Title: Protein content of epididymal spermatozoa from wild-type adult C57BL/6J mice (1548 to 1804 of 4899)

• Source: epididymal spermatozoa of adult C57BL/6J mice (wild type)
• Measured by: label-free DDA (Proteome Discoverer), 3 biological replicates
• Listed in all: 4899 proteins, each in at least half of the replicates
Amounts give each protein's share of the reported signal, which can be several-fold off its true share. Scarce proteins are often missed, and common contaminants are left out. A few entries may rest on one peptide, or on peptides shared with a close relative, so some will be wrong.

Ppp6r3 [G5E8R4]: 38 ppm; Tsnaxip1 [Q99P25]: 38 ppm; Eif3l [Q8QZY1]: 38 ppm; Actr2 [P61161]: 38 ppm; Spg7 [D3YZN4]: 38 ppm; Mydgf [Q9CPT4]: 38 ppm; Gsta1 [P13745]: 38 ppm; Enah [A0A0A6YXC8]: 38 ppm; Enoph1 [Q8BGB7]: 38 ppm; Efcab5 [A0JP43]: 38 ppm; Appl1 [Q8K3H0]: 37 ppm; Ckm [P07310]: 37 ppm; Cpne3 [Q8BT60]: 37 ppm; Fsip2 [A2ARZ3]: 37 ppm; Ly6g5b [Q8K1T4]: 37 ppm; Rpl21 [O09167]: 37 ppm; Eci2 [Q9WUR2]: 37 ppm; Acsl4 [Q9QUJ7]: 37 ppm; Cryl1 [Q99KP3]: 37 ppm; Psmd9 [Q9CR00]: 37 ppm; Cox7a2 [P48771]: 37 ppm; Faf1 [P54731]: 37 ppm; Sirt2 [Q8VDQ8]: 37 ppm; Rabgef1 [Q9JM13]: 37 ppm.
Chid1 [Q922Q9]: 37 ppm; Ly6c1 [A0A087WNZ5]: 37 ppm; Yars1 [Q91WQ3]: 37 ppm; Diaph1 [E9PV41]: 37 ppm; Sec23a [E9Q1S3]: 37 ppm; Cnn1 [Q08091]: 37 ppm; Cryz [P47199]: 37 ppm; Rpl10 [I7HLV2]: 37 ppm; Acadsb [Q9DBL1]: 37 ppm; Rpl36 [P47964]: 37 ppm; Cdc34 [Q8CFI2]: 37 ppm; Gcsh [Q91WK5]: 37 ppm; Man2a1 [P27046]: 37 ppm; Abhd16a [Q9Z1Q2]: 36 ppm; Gmppb [Q8BTZ7]: 36 ppm; Lgals3 [P16110]: 36 ppm; Tssk2 [O54863]: 36 ppm; Rpl31 [P62900]: 36 ppm; Rc3h1 [H7BX02]: 36 ppm; Rps27 [Q6ZWU9]: 36 ppm; Hnrnpd [Q60668]: 36 ppm; Ywhag [P61982]: 36 ppm; Eif3e [P60229]: 36 ppm; Mtnap1 [Q6PIX9]: 36 ppm.
Lum [P51885]: 36 ppm; Dbnl [Q62418]: 36 ppm; Eea1 [Q8BL66]: 36 ppm; Nup58 [Q8R332]: 36 ppm; Sec62 [Q8BU14]: 35 ppm; Hmgb1 [P63158]: 35 ppm; Rmdn2 [Q8BSE0]: 35 ppm; Mtatp8 [P03930]: 35 ppm; Nae1 [Q8VBW6]: 35 ppm; Stt3a [P46978]: 35 ppm; Ahsg [P29699]: 35 ppm; H2az2 [Q3THW5]: 35 ppm; Slc22a14 [Q497L9]: 35 ppm; Atox1 [O08997]: 35 ppm; Lcmt1 [A0A0U1RNF2]: 35 ppm; Lamp2 [P17047]: 35 ppm; Ndufa4 [Q62425]: 35 ppm; Rps11 [P62281]: 35 ppm; Ip6k1 [Q6PD10]: 35 ppm; Ftl1 [P29391]: 35 ppm; Pzp [Q61838]: 35 ppm; Txndc8 [Q69AB2]: 35 ppm; Acbd7 [A0A2I3BRA0]: 35 ppm; Eif6 [O55135]: 34 ppm.
Aarsd1 [Q3THG9]: 34 ppm; Rpl13a [P19253]: 34 ppm; Fech [A0A494BAI5]: 34 ppm; Pgm3 [Q9CYR6]: 34 ppm; Izumo2 [Q9DA16]: 34 ppm; Lgals1 [P16045]: 34 ppm; Cfap107 [Q4KKZ1]: 34 ppm; Rpl18a [A0A1D5RLW5]: 34 ppm; Sar1a [Q99JZ4]: 34 ppm; Gm17949 [A0A1B0GRV7]: 34 ppm; Rtcb [Q99LF4]: 34 ppm; Ube2n [P61089]: 34 ppm; Erap1 [Q9EQH2]: 34 ppm; Lss [Q8BLN5]: 34 ppm; Serpinc1 [P32261]: 34 ppm; Drc7 [Q6V3W6]: 34 ppm; Rgn [Q64374]: 34 ppm; Pgrmc2 [Q80UU9]: 34 ppm; Eddm13 [E9Q7F5]: 34 ppm; Lyrm7 [Q9DA03]: 34 ppm; Ppil1 [Q9D0W5]: 34 ppm; Ppp1cb [P62141]: 34 ppm; Txndc17 [Q9CQM5]: 34 ppm; Gnai2 [P08752]: 34 ppm.
Ugt1a7 [Q6ZQM8]: 34 ppm; Ppp5c [Q60676]: 34 ppm; Cfap141 [Q9D9D9]: 33 ppm; Hspbp1 [Q99P31]: 33 ppm; Cul2 [Q9D4H8]: 33 ppm; Elob [P62869]: 33 ppm; Pde10a [Q8CA95]: 33 ppm; Lasp1 [Q61792]: 33 ppm; Tapbp [Q9R233]: 33 ppm; Lrrc71 [Q9D3W5]: 33 ppm; Atic [Q9CWJ9]: 33 ppm; Prss42 [Q8VIF2]: 33 ppm; Iqcd [Q9D3V1]: 33 ppm; Dnal4 [Q8CDT8]: 33 ppm; Gm50092 [A0A3Q4EGK1]: 33 ppm; Get3 [O54984]: 33 ppm; Tmx1 [Q8VBT0]: 33 ppm; Itm2b [O89051]: 33 ppm; Rcn2 [Q8BP92]: 33 ppm; Septin2 [P42208]: 33 ppm; Adsl [P54822]: 33 ppm; Acsl5 [Q8JZR0]: 33 ppm; Q80Y39 (Uncharacterized protein C10orf62 homolog): 33 ppm; Ogdhl [B2RXT3]: 33 ppm.
Efhb [Q8CDU5]: 33 ppm; Coro1a [O89053]: 32 ppm; Txndc12 [Q9CQU0]: 32 ppm; Cars1 [Q9ER72]: 32 ppm; Tcp11 [Q5FWA2]: 32 ppm; Arl8b [Q9CQW2]: 32 ppm; Esyt1 [Q3U7R1]: 32 ppm; Atp13a1 [Q9EPE9]: 32 ppm; H1-5 [P43276]: 32 ppm; Epcam [Q99JW5]: 32 ppm; Cst13 [Q80ZN5]: 32 ppm; Nup98 [Q6PFD9]: 32 ppm; Itpa [Q9D892]: 32 ppm; Dcdc2c [A0AA74KSJ0]: 32 ppm; Tmed2 [F6V6T4]: 32 ppm; Ndufa1 [O35683]: 32 ppm; Catsper3 [Q80W99]: 32 ppm; Sgpl1 [Q8R0X7]: 32 ppm; Tpr [Q7M739]: 32 ppm; Eif3f [Q9DCH4]: 32 ppm; Sdf2l1 [Q9ESP1]: 32 ppm; Selenof [Q9ERR7]: 32 ppm; Dhrs11 [Q3U0B3]: 32 ppm; Nomo1 [Q6GQT9]: 32 ppm.
Rbp1 [Q00915]: 32 ppm; Hbb-b2 [P02089]: 31 ppm; Ostf1 [A0A494BA97]: 31 ppm; Rpl32 [P62911]: 31 ppm; Ist1 [Q9CX00]: 31 ppm; Fyco1 [Q8VDC1]: 31 ppm; Ribc2 [Q9D4Q1]: 31 ppm; Rnf123 [Q5XPI3]: 31 ppm; Ube2k [P61087]: 31 ppm; Mccc1 [Q99MR8]: 31 ppm; Fbf1 [A2A870]: 31 ppm; Magt1 [A2ADH1]: 31 ppm; Arpc4 [P59999]: 31 ppm; Nubpl [Q9CWD8]: 31 ppm; Sco1 [Q5SUC9]: 31 ppm; Tbl2 [Q9R099]: 31 ppm; Ribc1 [Q9D0B8]: 31 ppm; Gstt4 [Q9D4P7]: 31 ppm; Ubfd1 [Q78JW9]: 31 ppm; Tpd52 [D3Z7X7]: 31 ppm; Pip4k2c [Q91XU3]: 31 ppm; Fam221b [Q8C627]: 31 ppm; Ndufb11 [O09111]: 31 ppm; Tmed7 [E9Q7G1]: 31 ppm.
Cp [G3X8Q5]: 31 ppm; Cfap206 [Q6PE87]: 31 ppm; Lztfl1 [Q9JHQ5]: 31 ppm; Cfap263 [Q8C5T8]: 31 ppm; Nceh1 [Q8BLF1]: 30 ppm; Ssr4 [Q9D8L3]: 30 ppm; Hdlbp [Q8VDJ3]: 30 ppm; Fam209 [A2APA5]: 30 ppm; Mccc2 [Q3ULD5]: 30 ppm; Ehd2 [Q8BH64]: 30 ppm; Cyb5r1 [Q9DB73]: 30 ppm; Pcbd2 [A0A0R4J1R7]: 30 ppm; Ube2v2 [Q9D2M8]: 30 ppm; Pmm2 [Q9Z2M7]: 30 ppm; Galnt3 [P70419]: 30 ppm; QNG1 [G3X8U3]: 30 ppm; Dnajb4 [Q9D832]: 30 ppm; Ceacam10 [Q61400]: 30 ppm; Vps35 [Q9EQH3]: 30 ppm; Tuba8 [Q9JJZ2]: 30 ppm; Faf2 [Q3TDN2]: 30 ppm; Rpl24 [Q8BP67]: 30 ppm; Get4 [Q9D1H7]: 30 ppm; Armc3 [A2AU72]: 30 ppm.
Aldh1a7 [O35945]: 30 ppm; Ostc [Q78XF5]: 30 ppm; Eif4e [P63073]: 30 ppm; Cyb5d1 [Q5NCY3]: 30 ppm; Actr1a [P61164]: 30 ppm; Capza1 [P47753]: 30 ppm; Septin7 [E9Q1G8]: 30 ppm; Fxr1 [Q61584]: 30 ppm; Lypd9 [Q8C5Z9]: 29 ppm; Suclg2 [Q9Z2I8]: 29 ppm; Ptges3 [D3Z7C6]: 29 ppm; Slc25a19 [Q9DAM5]: 29 ppm; Ddx5 [Q61656]: 29 ppm; Wars2 [Q9CYK1]: 29 ppm; Pafah1b2 [Q61206]: 29 ppm; Cklf [A0A1D5RMJ6]: 29 ppm; Usp15 [Q8R5H1]: 29 ppm; Slc25a12 [Q8BH59]: 29 ppm; Pafah1b1 [P63005]: 29 ppm; Ngly1 [Q9JI78]: 29 ppm; H2ab1 [Q9CQ70]: 29 ppm; Akap14 [Q3V0I7]: 29 ppm; Gfer [A0A3Q4EGL6]: 29 ppm; Rab18 [A0A3Q4EI12]: 29 ppm.
Agpat1 [O35083]: 29 ppm; Aifm1 [B1AU25]: 29 ppm; Ccdc47 [Q9D024]: 29 ppm; Crisp3 [Q03402]: 29 ppm; Gclm [O09172]: 29 ppm; Znrd2 [P56873]: 29 ppm; Sec61a1 [P61620]: 29 ppm; Cisd2 [Q9CQB5]: 29 ppm; Nudt5 [Q9JKX6]: 29 ppm; Pcbp2 [Q61990]: 29 ppm; Tfg [Q9Z1A1]: 28 ppm; Hp1bp3 [Q3TEA8]: 28 ppm; Pierce1 [Q5BN45]: 28 ppm; Sfn [O70456]: 28 ppm; Rsph10b [E9PYQ0]: 28 ppm; Spcs3 [Q6ZWQ7]: 28 ppm; Asph [A2AL85]: 28 ppm; Srsf1 [H7BX95]: 28 ppm; Cab39 [Q06138]: 28 ppm; Arhgap18 [Q8K0Q5]: 28 ppm; Hk2 [O08528]: 28 ppm; Lypla1 [D3Z111]: 28 ppm; Sox30 [Q8CGW4]: 28 ppm; Prune1 [Q8BIW1]: 28 ppm.
Catsper1 [Q91ZR5]: 28 ppm; Spmip5 [A0A0R4J076]: 28 ppm; Eif5 [P59325]: 28 ppm; Mttp [O08601]: 28 ppm; Cd2ap [Q9JLQ0]: 28 ppm; Serpina1b [P22599]: 28 ppm; Prrc1 [Q3UPH1]: 28 ppm; Npm1 [Q61937]: 28 ppm; Tm9sf2 [P58021]: 28 ppm; Cspp1 [B2RX88]: 28 ppm; Eif3g [Q9Z1D1]: 28 ppm; Vkorc1l1 [Q6TEK5]: 28 ppm; Immp2l [Q8BPT6]: 28 ppm; Rpl17 [Q9CPR4]: 27 ppm; 4933402J07Rik [Q8BHX0]: 27 ppm; Hnrnpab [Q80XR6]: 27 ppm; Cpt1a [P97742]: 27 ppm.